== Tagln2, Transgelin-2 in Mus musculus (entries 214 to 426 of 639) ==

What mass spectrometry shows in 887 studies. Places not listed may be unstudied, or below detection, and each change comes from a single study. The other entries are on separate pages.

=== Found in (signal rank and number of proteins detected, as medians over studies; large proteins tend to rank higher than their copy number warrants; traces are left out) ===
  gastruloids  rank 410 of 5000 (1 study)
  Hoxb8-FL cells  rank 300 of 2600 (1 study)
  pluripotent stem cells  rank 480 of 7000 (1 study)
  colon tuft cells  rank 170 of 830 (1 study)
  Pfa1 cells  rank 370 of 4100 (1 study)
  spinal cord neural stem cells  rank 440 of 5400 (1 study)
  prostate  rank 340 of 3100 (2 studies, 310 to 370)
  submandibular gland  rank 380 of 3900 (1 study)
  right ventricle  rank 430 of 4800 (4 studies, 180 to 450)
  naive CD8+ T cells  rank 430 of 4700 (2 studies, 51 to 820)
  left ventricle  rank 440 of 4700 (6 studies, 200 to 880)
  flexor digitorum brevis muscle  rank 270 of 1700 (1 study)
  KPK cells  rank 400 of 3700 (1 study)
  embryo  rank 520 of 5700 (1 study)
  diaphragm  rank 540 of 6100 (1 study)
  tenocytes  rank 550 of 6200 (1 study)
  EpH4 cells  rank 300 of 1800 (1 study)
  cortical GFP-negative cells  rank 440 of 3900 (2 studies, 390 to 490)
  subcutaneous adipose tissue  rank 570 of 6200 (2 studies, 380 to 760)
  embryonic stem cells  rank 520 of 5000 (25 studies, middle half 460 to 600)
  lineage-negative bone marrow cells  rank 460 of 4000 (1 study)
  heart  rank 430 of 3400 (37 studies, middle half 350 to 570)
  dorsal root ganglion  rank 670 of 7600 (2 studies, 600 to 730)
  intestinal juice  rank 150 of 360 (1 study)
  NSC-34 cells  rank 650 of 6300 (1 study)
  muscle  rank 500 of 3500 (1 study)
  embryonic heart ventricle  rank 190 of 500 (1 study)
  ML-1 cells  rank 710 of 7000 (1 study)
  adipose tissue  rank 690 of 6500 (1 study)
  head  rank 660 of 5800 (1 study)
  tear fluid  rank 320 of 1300 (2 studies, 160 to 490)
  KP-1 cells  rank 540 of 3600 (1 study)
  forebrain  rank 800 of 7600 (1 study)
  marginal zone B cells  rank 650 of 4900 (1 study)
  splenic marginal zone B cells  rank 650 of 4900 (1 study)
  neural stem cells  rank 560 of 3600 (4 studies, 290 to 940)
  heart left ventricle  rank 490 of 2500 (8 studies, middle half 400 to 880)
  feces (microbial community with Mus musculus)  rank 270 of 750 (1 study)
  microglia  rank 740 of 5600 (10 studies, middle half 570 to 950)
  cortico-hippocampal neurons  rank 610 of 3800 (1 study)
  neocortex  rank 710 of 5100 (1 study)
  cortical cultures  rank 510 of 2700 (2 studies, 220 to 800)
  primary hepatocytes  rank 700 of 4900 (2 studies, 520 to 880)
  MC3T3 cells  rank 220 of 480 (1 study)
  soleus muscle  rank 680 of 4200 (7 studies, 320 to 1200)
  tibialis anterior muscle  rank 470 of 2000 (3 studies, 400 to 850)
  pancreas  rank 560 of 2700 (5 studies, 24 to 580)
  lung neutrophils  rank 680 of 4000 (2 studies, 81 to 1300)
  sperm  rank 700 of 4200 (3 studies, 620 to 890)
  naive CD4+ T cells  rank 660 of 3500 (4 studies, 70 to 1400)
  brown adipose tissue  rank 700 of 3800 (12 studies, middle half 550 to 920)
  suprachiasmatic nucleus  rank 440 of 1500 (1 study)
  tendon  rank 630 of 3000 (2 studies, 500 to 760)
  tail tendon  rank 560 of 2300 (1 study)
  gonadal white adipose tissue  rank 380 of 1000 (1 study)
  small intestine epithelium  rank 760 of 4200 (2 studies, 280 to 1200)
  lung endothelial cells  rank 350 of 900 (1 study)
  blood serum  rank 340 of 840 (3 studies, 220 to 400)
  urine  rank 430 of 1300 (2 studies, 200 to 650)
  cardiomyocytes  rank 900 of 5500 (3 studies, 830 to 940)
  colon epithelium (Mus musculus with Citrobacter rodentium)  rank 1000 of 6300 (1 study)
  muscle-tendon junction  rank 730 of 3400 (1 study)
  skeletal muscle  rank 730 of 3200 (17 studies, middle half 480 to 900)
  heart infarct border zone  rank 700 of 2900 (1 study)
  heart endothelial cells  rank 380 of 820 (1 study)
  neural progenitor cells  rank 650 of 2400 (3 studies, 420 to 1100)
  liver  rank 930 of 4800 (90 studies, middle half 760 to 1100)
  cortical cultures (Mus musculus with Human alphaherpesvirus 1)  rank 870 of 4100 (1 study)
  kidney (Mus musculus with Mouse kidney parvovirus)  rank 630 of 2100 (1 study)
  skeletal muscle endothelial cells  rank 400 of 810 (1 study)
  blood plasma  rank 420 of 900 (6 studies, 58 to 720)
  blood plasma (Mus musculus with Candida albicans)  rank 310 of 450 (1 study)
  morula  rank 840 of 3300 (1 study)
  lens fiber cells  rank 710 of 2300 (1 study)
  extensor digitorum longus muscle  rank 890 of 3400 (2 studies, 480 to 1300)
  amniotic fluid  rank 360 of 530 (1 study)
  reticulocytes  rank 720 of 2000 (1 study)
  embryonic cerebral cortex  rank 1300 of 6200 (2 studies, 1100 to 1400)
  rectus femoris muscle  rank 860 of 2700 (1 study)
  ascites  rank 640 of 1500 (2 studies, 640 to 650)
  MH22a cells  rank 1300 of 6300 (1 study)
  cornea  rank 510 of 880 (1 study)
  lung tumor-derived cells  rank 730 of 1800 (1 study)
  intestinal crypts  rank 1100 of 3800 (2 studies, 650 to 1600)
  mammary xenograft tumor (Homo sapiens with Mus musculus)  rank 1700 of 8100 (1 study)
  back skin dermis  rank 810 of 1900 (1 study)
  embryo head  rank 1600 of 7400 (1 study)
  cerebrospinal fluid  rank 800 of 1800 (3 studies, 670 to 890)
  gastrocnemius muscle  rank 1100 of 3400 (5 studies, 680 to 1800)
  hypothalamus  rank 1500 of 6200 (6 studies, 930 to 2400)
  ear dermis  rank 850 of 2000 (1 study)
  Purkinje cells  rank 1000 of 2600 (1 study)
  cornea (Mus musculus with Homo sapiens)  rank 570 of 830 (1 study)
  spinal cord  rank 1200 of 3400 (4 studies, 740 to 1700)
  cerebral microvessels  rank 970 of 2300 (1 study)
  primary neurons  rank 610 of 900 (1 study)
  hepatocytes  rank 1500 of 5300 (4 studies, 410 to 2200)
  cortical projection neurons  rank 780 of 1400 (1 study)
  B16-F10 cells  rank 1800 of 7400 (1 study)
  cortical neurons  rank 1600 of 5800 (6 studies, 1400 to 4100)
  thalamus  rank 2000 of 8800 (1 study)
  testis  rank 1600 of 5200 (9 studies, middle half 1000 to 1900)
  lens  rank 1200 of 3100 (2 studies)
  quadriceps muscle  rank 1200 of 3100 (3 studies, 930 to 2100)
  cortex  rank 1400 of 4200 (3 studies, 640 to 2200)
  skeletal muscle fibers  rank 910 of 1700 (2 studies, 840 to 980)
  neural retina  rank 1800 of 6200 (2 studies, 1400 to 2200)
  retina  rank 1600 of 4500 (8 studies, middle half 1200 to 2200)
  olfactory bulb  rank 1700 of 4800 (2 studies, 1100 to 2300)
  brainstem  rank 1700 of 5000 (2 studies, 1200 to 2200)
  prefrontal cortex  rank 1800 of 5600 (4 studies, 1400 to 2200)
  cortical neurons (Mus musculus with West Nile virus)  rank 1700 of 4800 (1 study)
  spermatocytes  rank 2100 of 7000 (1 study)
  ventral mesencephalon  rank 1000 of 1500 (1 study)
  8-cell embryo  rank 1300 of 2400 (1 study)
  cerebellum  rank 2000 of 5700 (8 studies, middle half 1800 to 2100)
  midbrain  rank 1900 of 5100 (1 study)
  hippocampal slice culture  rank 1200 of 1800 (1 study)
  triceps brachii muscle  rank 1200 of 2000 (1 study)
  brain  rank 2000 of 5400 (37 studies, middle half 1100 to 2400)
  cerebral cortex  rank 2300 of 6300 (11 studies, middle half 1800 to 2500)
  hippocampus  rank 2000 of 4800 (32 studies, middle half 1400 to 2500)
  hippocampal neurons  rank 2500 of 7300 (2 studies, 1400 to 3600)
  cortical thymic epithelial cells  rank 1700 of 2900 (1 study)
  frontal cortex  rank 2300 of 5400 (2 studies, 2100 to 2400)
  inhibitory forebrain neurons  rank 1900 of 3800 (1 study)
  corpus callosum  rank 2400 of 5100 (2 studies, 1900 to 2800)
  retinal progenitor cells  rank 2300 of 4700 (1 study)
  striatum  rank 2600 of 5700 (7 studies, 2200 to 3300)
  activated CD4+ T cells  rank 2600 of 4400 (1 study)
  mini-oocytes  rank 3100 of 6000 (1 study)
  dentate gyrus  rank 2800 of 4700 (1 study)
  hippocampal graft (Homo sapiens with Mus musculus)  rank 3800 of 7600 (1 study)
  round spermatids  rank 3700 of 6100 (2 studies, 3200 to 4200)
  nucleus accumbens  rank 3700 of 5400 (1 study)

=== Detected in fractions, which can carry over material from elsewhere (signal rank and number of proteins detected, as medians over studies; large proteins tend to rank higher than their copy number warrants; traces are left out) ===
  bone marrow, cytoplasm  rank 15 of 7300 (1 study)
  gonadal white adipocytes, culture medium  rank 33 of 6900 (1 study)
  mesothelial cells, cytosol  rank 44 of 4200 (1 study)
  iKras PDAC cells, OOPS organic phase  rank 35 of 2600 (1 study)
  cytotoxic T cells, culture medium  rank 23 of 1000 (1 study)
  hepatic stellate cells, cytosol  rank 42 of 3100 (1 study)
  small intestinal epithelial cells, cytosol  rank 53 of 4900 (1 study)
  bone marrow, membranes  rank 76 of 8500 (1 study)
  bone marrow neutrophils, neutrophil extracellular traps (Mus musculus with SFTS virus)  rank 61 of 4200 (1 study)
  Neuro-2a cells, soluble fraction  rank 34 of 1300 (1 study)
  bone marrow neutrophils, neutrophil extracellular traps  rank 67 of 4600 (1 study)
  pancreatic cancer cells, culture medium  rank 54 of 2800 (1 study)
  E0771 LM2 cells, plasma membrane  rank 62 of 3300 (1 study)
  astrocytes, culture medium  rank 64 of 3400 (1 study)
  brain microvessels, microvascular fragments  rank 110 of 9100 (1 study)
  lung, soluble fraction  rank 55 of 1900 (1 study)
  fibroblasts, culture medium  rank 65 of 1900 (2 studies, 24 to 110)
  keratinocytes, culture medium  rank 31 of 330 (1 study)
  bone marrow-derived macrophages, phagosomes  rank 79 of 2100 (1 study)
  lung, insoluble fraction  rank 77 of 2000 (1 study)
  C2C12 cells, cytoplasm  rank 150 of 6900 (1 study)
  9091 pancreatic cancer cells, culture medium  rank 95 of 2700 (1 study)
  MC38 cells, culture medium  rank 83 of 1800 (1 study)
  T-cell blasts, T-cell immunological synaptosomes  rank 120 of 3300 (1 study)
  embryonic fibroblasts, cytoplasm  rank 96 of 2000 (1 study)
  hepatocytes, culture medium  rank 86 of 1400 (1 study)
  cytotoxic T cells, extracellular vesicles  rank 78 of 1100 (2 studies, 54 to 100)
  hepatic stellate cells, membranes  rank 150 of 3900 (1 study)
  dermal fibroblasts, culture medium  rank 61 of 510 (3 studies, 57 to 89)
  RAW264.7 cells, phagosomes  rank 140 of 2800 (1 study)
  small intestinal epithelial cells, membranes  rank 220 of 6400 (1 study)
  T cells, extracellular vesicles  rank 71 of 620 (1 study)
  mast cell intracellular traps, secretome  rank 60 of 440 (1 study)
  embryonic fibroblasts, culture medium  rank 140 of 2300 (2 studies, 120 to 160)
  8661 pancreatic cancer cells, culture medium  rank 160 of 2600 (1 study)
  MIN6 cells, culture medium  rank 100 of 1100 (1 study)
  MH-S cells, extracellular vesicles  rank 200 of 4300 (1 study)
  embryonic fibroblasts, membranes  rank 190 of 3700 (1 study)
  lung, nuclear extract  rank 270 of 7400 (1 study)
  mesothelial cells, membranes  rank 260 of 6000 (1 study)
  RAW264.7 cells, culture medium  rank 89 of 680 (1 study)
  mast cells, secretome  rank 72 of 340 (1 study)
  pancreatic stellate cells, culture medium  rank 63 of 260 (1 study)
  brain endothelial cells, extracellular vesicles  rank 280 of 4900 (1 study)
  dental epithelium, nucleus  rank 180 of 2000 (1 study)
  stem cells, chromatin  rank 270 of 4300 (1 study)
  4T1 cells, microvesicles  rank 89 of 460 (1 study)
  epiblast stem cells, chromatin  rank 270 of 4000 (1 study)
  MIN6 cells, extracellular vesicles  rank 150 of 1100 (1 study)
  reprogrammed hepatocytes, culture medium  rank 180 of 1700 (1 study)
  C2C12 cells, extracellular vesicles  rank 100 of 540 (1 study)
  bone marrow-derived macrophages, culture medium  rank 170 of 1200 (1 study)
  Renca cells, extracellular vesicles  rank 140 of 840 (1 study)
  Melan-A cells, extracellular vesicles  rank 140 of 830 (1 study)
  bone marrow-derived dendritic cells, phagosomes  rank 240 of 2300 (1 study)
  4T1 cells, extracellular vesicles  rank 170 of 1100 (1 study)
  primary myoblasts, cytoplasm  rank 320 of 3800 (1 study)
  embryonic stem cells, nucleus  rank 400 of 5400 (2 studies, 250 to 540)
  3T3-J2 fibroblasts, culture medium  rank 190 of 1100 (1 study)
  heart, membranes  rank 410 of 4900 (1 study)
  embryonic stem cells, cytosol  rank 340 of 3300 (1 study)
  bone marrow-derived macrophages, extracellular vesicles  rank 170 of 830 (1 study)
  TKE2 cells, extracellular vesicles  rank 210 of 1200 (1 study)
  bone marrow c-Kit+ cells, culture medium  rank 200 of 1000 (1 study)
  pancreas, peptide fraction (molecular weight cut-off filtrate)  rank 140 of 510 (1 study)
  cultured cancer cell lines, extracellular vesicles  rank 240 of 1400 (1 study)
  blood plasma, extracellular vesicles  rank 170 of 670 (1 study)
  pancreas, extracellular matrix-enriched fraction  rank 230 of 1200 (1 study)
  T-cell blasts, exosomes  rank 380 of 3100 (1 study)
  liver, extracellular matrix  rank 360 of 2800 (1 study)
  lung, extracellular vesicles  rank 360 of 2600 (1 study)
  blood serum, VLDL  rank 220 of 960 (1 study)
  embryonic stem cells, acid-extracted histones  rank 190 of 720 (2 studies, 54 to 340)
  brain endothelial cells, culture medium  rank 360 of 2000 (1 study)
  Melan-a cells, culture medium  rank 260 of 850 (1 study)
  cortical cultures, culture medium (Mus musculus with Human alphaherpesvirus 1)  rank 460 of 2600 (1 study)
  iKras PDAC cells, RNA-bound proteins (OOPS interface)  rank 420 of 2200 (1 study)
  C2C12 myotubes, culture medium  rank 320 of 1200 (1 study)